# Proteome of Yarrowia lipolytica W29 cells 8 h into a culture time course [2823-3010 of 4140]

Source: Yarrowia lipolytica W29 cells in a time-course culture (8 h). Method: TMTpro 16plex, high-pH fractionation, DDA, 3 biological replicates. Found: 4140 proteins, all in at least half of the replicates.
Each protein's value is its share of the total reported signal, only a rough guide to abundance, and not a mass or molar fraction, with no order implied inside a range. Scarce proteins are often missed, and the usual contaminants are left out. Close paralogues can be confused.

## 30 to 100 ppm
  ASF1 (Note:Similar to ASF1 Histone chaperone ASF1 (Yarrowia lipolytica (strain CLIB 122 / E 150)))
  CET1 (Note:Similar to CET1 mRNA-capping enzyme subunit beta (Yarrowia lipolytica (strain CLIB 122 / E 150)))
  CPD1 (Note:Similar to CPD1 2',3'-cyclic-nucleotide 3'-phosphodiesterase (Yarrowia lipolytica (strain CLIB 122 / E 150)))
  DRE2 (Note:Similar to DRE2 Fe-S cluster assembly protein DRE2 (Yarrowia lipolytica (strain CLIB 122 / E 150)))
  KAE1 (Note:Similar to KAE1 tRNA N6-adenosine threonylcarbamoyltransferase (Yarrowia lipolytica (strain CLIB 122 / E 150)))
  LOC1 (Note:Similar to LOC1 60S ribosomal subunit assembly/export protein LOC1 (Yarrowia lipolytica (strain CLIB 122 / E 150)))
  MED4 (Note:Similar to MED4 Mediator of RNA polymerase II transcription subunit 4 (Yarrowia lipolytica (strain CLIB 122 / E 150)))
  NDE1 (Note:Similar to NDE1 Nuclear distribution protein nudE homolog 1 (Yarrowia lipolytica (strain CLIB 122 / E 150)))
  PAC1 (Note:Similar to PAC1 Nuclear distribution protein PAC1 (Yarrowia lipolytica (strain CLIB 122 / E 150)))
  PPM1 (Note:Similar to PPM1 Leucine carboxyl methyltransferase 1 (Yarrowia lipolytica (strain CLIB 122 / E 150)))
  PXR1 (Note:Similar to PXR1 Protein PXR1 (Yarrowia lipolytica (strain CLIB 122 / E 150)))
  ROT1 (Note:Similar to ROT1 Protein ROT1 (Yarrowia lipolytica (strain CLIB 122 / E 150)))
  RPC82 (Note:Similar to RPC82 DNA-directed RNA polymerase III subunit RPC3 (Yarrowia lipolytica (strain CLIB 122 / E 150)))
  SHE9 (Note:Similar to SHE9 Sensitive to high expression protein 9 homolog, mitochondrial (Yarrowia lipolytica (strain CLIB 122 / E 150)))
  SPB4 (Note:Similar to SPB4 ATP-dependent rRNA helicase SPB4 (Yarrowia lipolytica (strain CLIB 122 / E 150)))
  SWC5 (Note:Similar to SWC5 SWR1-complex protein 5 (Yarrowia lipolytica (strain CLIB 122 / E 150)))
  vps28 (Note:Similar to VPS28 Vacuolar protein sorting-associated protein 28 (Saccharomyces cerevisiae (strain ATCC 204508 / S288c)))
  YALI_ATCC20460_A001530.1 (Note:Protein of unknown function)
  YALI_ATCC20460_A001790.1 (Note:Similar to RCL1 RNA 3'-terminal phosphate cyclase-like protein (Saccharomyces cerevisiae (strain ATCC 204508 / S288c)))
  YALI_ATCC20460_A002480.1 (Note:Similar to RPA12 DNA-directed RNA polymerase I subunit RPA12 (Saccharomyces cerevisiae (strain ATCC 204508 / S288c)))
  YALI_ATCC20460_A002780.1 (Note:Protein of unknown function)
  YALI_ATCC20460_A002860.1 (Note:Similar to MST1 Threonine--tRNA ligase, mitochondrial (Saccharomyces cerevisiae (strain ATCC 204508 / S288c)))
  YALI_ATCC20460_A002910.1 (Note:Protein of unknown function)
  YALI_ATCC20460_A003140.1 (Note:Similar to GTR1 GTP-binding protein GTR1 (Saccharomyces cerevisiae (strain ATCC 204508 / S288c)))
  YALI_ATCC20460_A003230.1 (Note:Similar to EMC4 ER membrane protein complex subunit 4 (Saccharomyces cerevisiae (strain ATCC 204508 / S288c)))
  YALI_ATCC20460_A003260.1 (Note:Protein of unknown function)
  YALI_ATCC20460_A005900.1 (Note:Protein of unknown function)
  YALI_ATCC20460_A006360.1 (Note:Similar to PPE1 Protein phosphatase methylesterase 1 (Yarrowia lipolytica (strain CLIB 122 / E 150)))
  YALI_ATCC20460_A006600.1 (Note:Protein of unknown function)
  YALI_ATCC20460_A006930.1 (Note:Similar to IML2 Inclusion body clearance protein IML2 (Yarrowia lipolytica (strain CLIB 122 / E 150)))
  YALI_ATCC20460_B001300.1 (Note:Similar to fcf2 rRNA-processing protein fcf2 (Schizosaccharomyces pombe (strain 972 / ATCC 24843)))
  YALI_ATCC20460_B001880.1 (Note:Similar to rpb10 DNA-directed RNA polymerases I, II, and III subunit RPABC5 (Schizosaccharomyces pombe (strain 972 / ATCC 24843)))
  YALI_ATCC20460_B002250.1 (Note:Protein of unknown function)
  YALI_ATCC20460_B002270.1 (Note:Similar to SDC1 COMPASS component SDC1 (Saccharomyces cerevisiae (strain ATCC 204508 / S288c)))
  YALI_ATCC20460_B002830.1 (Note:Similar to RER1 Protein RER1 (Saccharomyces pastorianus))
  YALI_ATCC20460_B003180.1 (Note:Protein of unknown function)
  YALI_ATCC20460_B004010.1 (Note:Protein of unknown function)
  YALI_ATCC20460_B004030.1 (Note:Similar to EAF7 Chromatin modification-related protein EAF7 (Yarrowia lipolytica (strain CLIB 122 / E 150)))
  YALI_ATCC20460_B004060.1 (Note:Similar to ARP5 Actin-related protein 5 (Saccharomyces cerevisiae (strain ATCC 204508 / S288c)))
  YALI_ATCC20460_B005350.1 (Note:Similar to rhoC GTP-binding protein rhoC (Emericella nidulans (strain FGSC A4 / ATCC 38163 / CBS 112.46 / NRRL 194 / M139)))
  YALI_ATCC20460_B005390.1 (Note:Similar to RBBP4 Histone-binding protein RBBP4 (Bos taurus))
  YALI_ATCC20460_B005440.1 (Note:Similar to C50D2.5 Splicing factor 3B subunit 6-like protein (Caenorhabditis elegans))
  YALI_ATCC20460_B006400.1 (Note:Protein of unknown function)
  YALI_ATCC20460_B006670.1 (Note:Protein of unknown function)
  YALI_ATCC20460_B006760.1 (Note:Similar to vps54 Vacuolar protein sorting-associated protein 54 (Schizosaccharomyces pombe (strain 972 / ATCC 24843)))
  YALI_ATCC20460_B007000.1 (Note:Similar to pheA Bifunctional chorismate mutase/prephenate dehydratase (Haemophilus influenzae (strain ATCC 51907 / DSM 11121 / KW20 / Rd)))
  YALI_ATCC20460_B007190.1 (Note:Similar to DYNC1I2 Cytoplasmic dynein 1 intermediate chain 2 (Bos taurus))
  YALI_ATCC20460_B007440.1 (Note:Protein of unknown function)
  YALI_ATCC20460_B007680.1 (Note:Similar to POLD4 DNA polymerase delta subunit 4 (Bos taurus))
  YALI_ATCC20460_B008360.1 (Note:Similar to PELO Protein pelota homolog (Gallus gallus))
  YALI_ATCC20460_B008390.1 (Note:Similar to prp10 U2 snRNP component prp10 (Schizosaccharomyces pombe (strain 972 / ATCC 24843)))
  YALI_ATCC20460_B008910.1 (Note:Protein of unknown function)
  YALI_ATCC20460_B009090.1 (Note:Similar to RTG2 Retrograde regulation protein 2 (Saccharomyces cerevisiae (strain ATCC 204508 / S288c)))
  YALI_ATCC20460_C000210.1 (Note:Protein of unknown function)
  YALI_ATCC20460_C001240.1 (Note:Protein of unknown function)
  YALI_ATCC20460_C002000.1 (Note:Similar to SPCC569.07 Aromatic amino acid aminotransferase C569.07 (Schizosaccharomyces pombe (strain 972 / ATCC 24843)))
  YALI_ATCC20460_C002580.1 (Note:Protein of unknown function)
  YALI_ATCC20460_C003190.1 (Note:Similar to At2g30000 PHD finger-like domain-containing protein 5A (Arabidopsis thaliana))
  YALI_ATCC20460_C003400.1 (Note:Similar to SPAC1071.11 Uncharacterized protein C1071.11 (Schizosaccharomyces pombe (strain 972 / ATCC 24843)))
  YALI_ATCC20460_C003770.1 (Note:Protein of unknown function)
  YALI_ATCC20460_C004120.1 (Note:Similar to ada Bifunctional transcriptional activator/DNA repair enzyme Ada (Escherichia coli (strain K12)))
  YALI_ATCC20460_C004280.1 (Note:Similar to toa1 Transcription initiation factor IIA large subunit (Schizosaccharomyces pombe (strain 972 / ATCC 24843)))
  YALI_ATCC20460_C004910.1 (Note:Similar to APN1 Apurinic-apyrimidinic endonuclease 1 (Saccharomyces cerevisiae (strain ATCC 204508 / S288c)))
  YALI_ATCC20460_C005020.1 (Note:Similar to apm2 AP-2 complex subunit mu (Dictyostelium discoideum))
  YALI_ATCC20460_C005740.1 (Note:Protein of unknown function)
  YALI_ATCC20460_C006250.1 (Note:Protein of unknown function)
  YALI_ATCC20460_C006640.1 (Note:Similar to GAP2 General amino-acid permease GAP2 (Candida albicans (strain SC5314 / ATCC MYA-2876)))
  YALI_ATCC20460_C007380.1 (Note:Similar to prp1 Pre-mRNA-splicing factor prp1 (Schizosaccharomyces pombe (strain 972 / ATCC 24843)))
  YALI_ATCC20460_C007740.1 (Note:Protein of unknown function)
  YALI_ATCC20460_C008210.1 (Note:Similar to CPY1 Carboxypeptidase Y (Candida albicans))
  YALI_ATCC20460_C008480.1 (Note:Similar to pep12 Syntaxin pep12 (Schizosaccharomyces pombe (strain 972 / ATCC 24843)))
  YALI_ATCC20460_C008640.1 (Note:Protein of unknown function)
  YALI_ATCC20460_C008750.1 (Note:Similar to YPL216W Putative ISWI chromatin-remodeling complex subunit YPL216W (Saccharomyces cerevisiae (strain ATCC 204508 / S288c)))
  YALI_ATCC20460_C008760.1 (Note:Similar to ERV2 FAD-linked sulfhydryl oxidase ERV2 (Saccharomyces cerevisiae (strain ATCC 204508 / S288c)))
  YALI_ATCC20460_C008770.1 (Note:Similar to TIP41 Type 2A phosphatase activator TIP41 (Saccharomyces cerevisiae (strain ATCC 204508 / S288c)))
  YALI_ATCC20460_C009240.1 (Note:Similar to AQR RNA helicase aquarius (Homo sapiens))
  YALI_ATCC20460_D000750.1 (Note:Similar to RMD8 Sporulation protein RMD8 (Saccharomyces cerevisiae (strain ATCC 204508 / S288c)))
  YALI_ATCC20460_D000840.1 (Note:Protein of unknown function)
  YALI_ATCC20460_D001550.1 (Note:Similar to UTP25 U3 small nucleolar RNA-associated protein 25 (Yarrowia lipolytica (strain CLIB 122 / E 150)))
  YALI_ATCC20460_D002210.1 (Note:Similar to sap145 Pre-mRNA-splicing factor sap145 (Schizosaccharomyces pombe (strain 972 / ATCC 24843)))
  YALI_ATCC20460_D002310.1 (Note:Similar to ISW2 ISWI chromatin-remodeling complex ATPase ISW2 (Candida albicans (strain SC5314 / ATCC MYA-2876)))
  YALI_ATCC20460_D003190.1 (Note:Similar to RPC31 DNA-directed RNA polymerase III subunit RPC7 (Saccharomyces cerevisiae (strain ATCC 204508 / S288c)))
  YALI_ATCC20460_D003290.1 (Note:Similar to dgat1 Diacylglycerol O-acyltransferase 1 (Dictyostelium discoideum))
  YALI_ATCC20460_D003370.1 (Note:Similar to URC1 Putative GTP cyclohydrolase URC1 (Lachancea kluyveri))
  YALI_ATCC20460_D003450.1 (Note:Similar to PSY4 Serine/threonine-protein phosphatase 4 regulatory subunit 2 (Saccharomyces cerevisiae (strain ATCC 204508 / S288c)))
  YALI_ATCC20460_D003590.1 (Note:Protein of unknown function)
  YALI_ATCC20460_D003940.1 (Note:Similar to ero-1 Endoplasmic reticulum oxidoreductin-1 (Neurospora crassa (strain ATCC 24698 / 74-OR23-1A / CBS 708.71 / DSM 1257 / FGSC 987)))
  YALI_ATCC20460_D004020.1 (Note:Similar to SFH1 Chromatin structure-remodeling complex subunit SFH1 (Yarrowia lipolytica (strain CLIB 122 / E 150)))
  YALI_ATCC20460_D004250.1 (Note:Similar to GTR2 GTP-binding protein GTR2 (Saccharomyces cerevisiae (strain ATCC 204508 / S288c)))
  YALI_ATCC20460_D004310.1 (Note:Similar to PMT1 Dolichyl-phosphate-mannose--protein mannosyltransferase 1 (Candida albicans (strain SC5314 / ATCC MYA-2876)))
  YALI_ATCC20460_D004440.1 (Note:Similar to SPBC18H10.09 Uncharacterized protein C18H10.09 (Schizosaccharomyces pombe (strain 972 / ATCC 24843)))
  YALI_ATCC20460_D004850.1 (Note:Similar to PSR1 Phosphatase PSR1 (Saccharomyces cerevisiae (strain ATCC 204508 / S288c)))
  YALI_ATCC20460_D005170.1 (Note:Similar to YDL183C Uncharacterized protein YDL183C (Saccharomyces cerevisiae (strain ATCC 204508 / S288c)))
  YALI_ATCC20460_D005390.1 (Note:Similar to SPAC31A2.12 Arrestin domain-containing protein C31A2.12 (Schizosaccharomyces pombe (strain 972 / ATCC 24843)))
  YALI_ATCC20460_D006250.1 (Note:Protein of unknown function)
  YALI_ATCC20460_D006870.1 (Note:Similar to pcd1 Putative cytidine deaminase (Schizosaccharomyces pombe (strain 972 / ATCC 24843)))
  YALI_ATCC20460_D007240.1 (Note:Protein of unknown function)
  YALI_ATCC20460_D007390.1 (Note:Protein of unknown function)
  YALI_ATCC20460_D008260.1 (Note:Similar to Man1b1 Endoplasmic reticulum mannosyl-oligosaccharide 1,2-alpha-mannosidase (Rattus norvegicus))
  YALI_ATCC20460_D008430.1 (Note:Similar to RPC17 DNA-directed RNA polymerase III subunit RPC9 (Saccharomyces cerevisiae (strain ATCC 204508 / S288c)))
  YALI_ATCC20460_D008980.1 (Note:Similar to ptc1 Protein phosphatase 2C homolog 1 (Aspergillus flavus (strain ATCC 200026 / FGSC A1120 / IAM 13836 / NRRL 3357 / JCM 12722 / SRRC 167)))
  YALI_ATCC20460_D009710.1 (Note:Similar to sug Zinc finger protein GLIS2 homolog (Drosophila melanogaster))
  YALI_ATCC20460_D009770.1 (Note:Similar to 2E4.130 Regulator of nonsense transcripts 1 homolog (Neurospora crassa (strain ATCC 24698 / 74-OR23-1A / CBS 708.71 / DSM 1257 / FGSC 987)))
  YALI_ATCC20460_D009850.1 (Note:Protein of unknown function)
  YALI_ATCC20460_D010820.1 (Note:Protein of unknown function)
  YALI_ATCC20460_D011070.1 (Note:Similar to hdmA Histone demethylase-like protein A (Aspergillus fumigatus (strain ATCC MYA-4609 / CBS 101355 / FGSC A1100 / Af293)))
  YALI_ATCC20460_E000420.1 (Note:Similar to metE Homoserine O-acetyltransferase (Emericella nidulans (strain FGSC A4 / ATCC 38163 / CBS 112.46 / NRRL 194 / M139)))
  YALI_ATCC20460_E001110.1 (Note:Similar to SPBC3B9.05 Uncharacterized protein C3B9.05 (Schizosaccharomyces pombe (strain 972 / ATCC 24843)))
  YALI_ATCC20460_E001740.1 (Note:Similar to SPAC3H5.08c Uncharacterized WD repeat-containing protein C3H5.08c (Schizosaccharomyces pombe (strain 972 / ATCC 24843)))
  YALI_ATCC20460_E001880.1 (Note:Similar to DNF3 Probable phospholipid-transporting ATPase DNF3 (Saccharomyces cerevisiae (strain ATCC 204508 / S288c)))
  YALI_ATCC20460_E001910.1 (Note:Similar to YNL040W Putative alanyl-tRNA editing protein alaX (Saccharomyces cerevisiae (strain ATCC 204508 / S288c)))
  YALI_ATCC20460_E002090.1 (Note:Similar to RRD2 Serine/threonine-protein phosphatase 2A activator 2 (Yarrowia lipolytica (strain CLIB 122 / E 150)))
  YALI_ATCC20460_E002210.1 (Note:Similar to SLM5 Asparagine--tRNA ligase, mitochondrial (Saccharomyces cerevisiae (strain ATCC 204508 / S288c)))
  YALI_ATCC20460_E002270.1 (Note:Protein of unknown function)
  YALI_ATCC20460_E003510.1 (Note:Protein of unknown function)
  YALI_ATCC20460_E003940.1 (Note:Similar to sua5 Threonylcarbamoyl-AMP synthase (Schizosaccharomyces pombe (strain 972 / ATCC 24843)))
  YALI_ATCC20460_E004090.1 (Note:Similar to VPH1 V-type proton ATPase subunit a, vacuolar isoform (Saccharomyces cerevisiae (strain ATCC 204508 / S288c)))
  YALI_ATCC20460_E004110.1 (Note:Similar to SPT10 Protein SPT10 (Saccharomyces cerevisiae (strain ATCC 204508 / S288c)))
  YALI_ATCC20460_E004520.1 (Note:Similar to SAL1 Calcium-binding mitochondrial carrier SAL1 (Saccharomyces cerevisiae))
  YALI_ATCC20460_E004730.1 (Note:Similar to met8 Siroheme biosynthesis protein met8 (Schizosaccharomyces pombe (strain 972 / ATCC 24843)))
  YALI_ATCC20460_E006320.1 (Note:Similar to RSM27 Small ribosomal subunit protein mS33 (Saccharomyces cerevisiae (strain ATCC 204508 / S288c)))
  YALI_ATCC20460_E006630.1 (Note:Protein of unknown function)
  YALI_ATCC20460_E006870.1 (Note:Similar to ccdc25 Coiled-coil domain-containing protein 25 (Danio rerio))
  YALI_ATCC20460_E007530.1 (Note:Similar to ERT1-1 Transcription activator of gluconeogenesis ERT1-1 (Yarrowia lipolytica (strain CLIB 122 / E 150)))
  YALI_ATCC20460_E007670.1 (Note:Protein of unknown function)
  YALI_ATCC20460_E009370.1 (Note:Similar to SPAC13G6.05c Uncharacterized protein C13G6.05c (Schizosaccharomyces pombe (strain 972 / ATCC 24843)))
  YALI_ATCC20460_E009470.1 (Note:Protein of unknown function)
  YALI_ATCC20460_E009480.1 (Note:Similar to TAF9 Transcription initiation factor TFIID subunit 9 (Saccharomyces cerevisiae (strain ATCC 204508 / S288c)))
  YALI_ATCC20460_E009590.1 (Note:Similar to DCR2 Phosphatase DCR2 (Saccharomyces cerevisiae (strain ATCC 204508 / S288c)))
  YALI_ATCC20460_E009650.1 (Note:Similar to mpkB Mitogen-activated protein kinase mpkB (Aspergillus fumigatus (strain CBS 144.89 / FGSC A1163 / CEA10)))
  YALI_ATCC20460_E009750.1 (Note:Similar to nuo9.5 NADH-ubiquinone oxidoreductase 9.5 kDa subunit (Neurospora crassa (strain ATCC 24698 / 74-OR23-1A / CBS 708.71 / DSM 1257 / FGSC 987)))
  YALI_ATCC20460_E010100.1 (Note:Similar to YPL150W Putative serine/threonine-protein kinase YPL150W (Saccharomyces cerevisiae (strain ATCC 204508 / S288c)))
  YALI_ATCC20460_E010170.1 (Note:Similar to ENV9 Probable oxidoreductase ENV9 (Saccharomyces cerevisiae (strain ATCC 204508 / S288c)))
  YALI_ATCC20460_E010180.1 (Note:Similar to ABP140 tRNA(Thr) (cytosine(32)-N(3))-methyltransferase (Saccharomyces cerevisiae (strain ATCC 204508 / S288c)))
  YALI_ATCC20460_E010250.1 (Note:Similar to HDA1 Histone deacetylase HDA1 (Saccharomyces cerevisiae (strain ATCC 204508 / S288c)))
  YALI_ATCC20460_E010390.1 (Note:Protein of unknown function)
  YALI_ATCC20460_E010690.1 (Note:Similar to YGL140C Uncharacterized membrane protein YGL140C (Saccharomyces cerevisiae (strain ATCC 204508 / S288c)))
  YALI_ATCC20460_E011110.1 (Note:Similar to srs2 ATP-dependent DNA helicase srs2 (Schizosaccharomyces pombe (strain 972 / ATCC 24843)))
  YALI_ATCC20460_E011870.1 (Note:Similar to MSY1 Tyrosine--tRNA ligase, mitochondrial (Saccharomyces cerevisiae (strain ATCC 204508 / S288c)))
  YALI_ATCC20460_E012060.1 (Note:Protein of unknown function)
  YALI_ATCC20460_E012650.1 (Note:Similar to URK1 Uridine kinase (Saccharomyces cerevisiae (strain ATCC 204508 / S288c)))
  YALI_ATCC20460_E012990.1 (Note:Similar to FAR8 Factor arrest protein 8 (Saccharomyces cerevisiae (strain ATCC 204508 / S288c)))
  YALI_ATCC20460_E013390.1 (Note:Similar to cgs2 3',5'-cyclic-nucleotide phosphodiesterase (Schizosaccharomyces pombe (strain 972 / ATCC 24843)))
  YALI_ATCC20460_E013700.1 (Note:Similar to SPBC337.03 UPF0400 protein C337.03 (Schizosaccharomyces pombe (strain 972 / ATCC 24843)))
  YALI_ATCC20460_E013740.1 (Note:Protein of unknown function)
  YALI_ATCC20460_E013890.1 (Note:Similar to RIM9 pH-response regulator protein palI/RIM9 (Yarrowia lipolytica (strain CLIB 122 / E 150)))
  YALI_ATCC20460_E013990.1 (Note:Protein of unknown function)
  YALI_ATCC20460_E014410.1 (Note:Protein of unknown function)
  YALI_ATCC20460_F000440.1 (Note:Similar to CDC9 DNA ligase 1 (Saccharomyces cerevisiae (strain ATCC 204508 / S288c)))
  YALI_ATCC20460_F001420.1 (Note:Similar to LINE-1 reverse transcriptase homolog (Nycticebus coucang))
  YALI_ATCC20460_F001820.1 (Note:Protein of unknown function)
  YALI_ATCC20460_F002000.1 (Note:Similar to chiB Endochitinase B (Emericella nidulans (strain FGSC A4 / ATCC 38163 / CBS 112.46 / NRRL 194 / M139)))
  YALI_ATCC20460_F002040.1 (Note:Protein of unknown function)
  YALI_ATCC20460_F002540.1 (Note:Similar to DEP1 Transcriptional regulatory protein DEP1 (Saccharomyces cerevisiae (strain ATCC 204508 / S288c)))
  YALI_ATCC20460_F002760.1 (Note:Similar to DUG2 Probable di- and tripeptidase DUG2 (Saccharomyces cerevisiae (strain ATCC 204508 / S288c)))
  YALI_ATCC20460_F002980.1 (Note:Similar to criB MFS-type transporter criB (Aspergillus cristatus))
  YALI_ATCC20460_F003470.1 (Note:Protein of unknown function)
  YALI_ATCC20460_F003790.1 (Note:Similar to ubi1 Ubiquitin-ribosomal protein eL40A fusion protein (Schizosaccharomyces pombe (strain 972 / ATCC 24843)))
  YALI_ATCC20460_F003930.1 (Note:Similar to ARI1 NADPH-dependent aldehyde reductase ARI1 (Saccharomyces cerevisiae (strain ATCC 204508 / S288c)))
  YALI_ATCC20460_F004110.1 (Note:Similar to sap61 Pre-mRNA-splicing factor sap61 (Schizosaccharomyces pombe (strain 972 / ATCC 24843)))
  YALI_ATCC20460_F004620.1 (Note:Similar to xks1 Xylulose kinase (Schizosaccharomyces pombe (strain 972 / ATCC 24843)))
  YALI_ATCC20460_F004710.1 (Note:Similar to SIF2 SIR4-interacting protein SIF2 (Saccharomyces cerevisiae (strain ATCC 204508 / S288c)))
  YALI_ATCC20460_F004880.1 (Note:Protein of unknown function)
  YALI_ATCC20460_F005300.1 (Note:Similar to Os01g0164600 Probable protein phosphatase 2C 1 (Oryza sativa subsp. japonica))
  YALI_ATCC20460_F005490.1 (Note:Protein of unknown function)
  YALI_ATCC20460_F005540.1 (Note:Similar to AN10560 Ino eighty subunit 1 (Emericella nidulans (strain FGSC A4 / ATCC 38163 / CBS 112.46 / NRRL 194 / M139)))
  YALI_ATCC20460_F005610.1 (Note:Protein of unknown function)
  YALI_ATCC20460_F006800.1 (Note:Similar to Rtt109 Histone acetyltransferase Rtt109 (Pneumocystis carinii))
  YALI_ATCC20460_F007340.1 (Note:Similar to RRP8 25S rRNA (adenine(645)-N(1))-methyltransferase (Saccharomyces cerevisiae (strain ATCC 204508 / S288c)))
  YALI_ATCC20460_F007460.1 (Note:Similar to AREA Nitrogen regulatory protein areA (Gibberella fujikuroi))
  YALI_ATCC20460_F008120.2 (Note:Similar to TSG101 Tumor susceptibility gene 101 protein (Homo sapiens))
  YALI_ATCC20460_F008150.1 (Note:Similar to psc3 Cohesin subunit psc3 (Schizosaccharomyces pombe (strain 972 / ATCC 24843)))
  YALI_ATCC20460_F008400.1 (Note:Similar to apm1 AP-1 complex subunit mu (Dictyostelium discoideum))
  YALI_ATCC20460_F008410.1 (Note:Protein of unknown function)
  YALI_ATCC20460_F008440.1 (Note:Similar to NUS1 Dehydrodolichyl diphosphate synthase complex subunit NUS1 (Saccharomyces cerevisiae (strain ATCC 204508 / S288c)))
  YALI_ATCC20460_F009030.1 (Note:Protein of unknown function)
  YALI_ATCC20460_F009750.1 (Note:Protein of unknown function)
  YALI_ATCC20460_F009940.1 (Note:Similar to YALI0F23595g Lon protease homolog 2, peroxisomal (Yarrowia lipolytica (strain CLIB 122 / E 150)))
  YALI_ATCC20460_F010220.1 (Note:Similar to GCD7 Translation initiation factor eIF2B subunit beta (Saccharomyces cerevisiae (strain ATCC 204508 / S288c)))
  YALI_ATCC20460_F010430.1 (Note:Similar to SMC2 Structural maintenance of chromosomes protein 2 (Saccharomyces cerevisiae (strain ATCC 204508 / S288c)))
  YALI_ATCC20460_F010840.1 (Note:Similar to omh4 O-glycoside alpha-1,2-mannosyltransferase homolog 4 (Schizosaccharomyces pombe (strain 972 / ATCC 24843)))
  YALI_ATCC20460_F011060.1 (Note:Similar to TFA1 Transcription initiation factor IIE subunit alpha (Saccharomyces cerevisiae (strain ATCC 204508 / S288c)))
  YALI_ATCC20460_F011200.1 (Note:Similar to UTP23 rRNA-processing protein UTP23 (Saccharomyces cerevisiae (strain ATCC 204508 / S288c)))
  YALI_ATCC20460_F011750.1
  YALI_ATCC20460_F011820.1 (Note:Similar to JMJ31 Lysine-specific demethylase JMJ31 (Arabidopsis thaliana))
  YALI_ATCC20460_F012310.1 (Note:Protein of unknown function)
  YALI_ATCC20460_F012380.1 (Note:Protein of unknown function)
  YALI_ATCC20460_F013190.1 (Note:Protein of unknown function)